**OsJ_26549 glucose-6-phosphate 1-epimerase in Oryza sativa**

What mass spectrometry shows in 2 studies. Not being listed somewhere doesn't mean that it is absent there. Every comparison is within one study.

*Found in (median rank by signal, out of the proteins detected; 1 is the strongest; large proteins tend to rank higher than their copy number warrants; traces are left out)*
  seed  #1800 of 6000 (1 study)
  leaf  #3400 of 7700 (2 studies, 2600 to 4100)

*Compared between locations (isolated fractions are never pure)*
  Oryza sativa | seed vs leaf | 1.7x higher (n=3)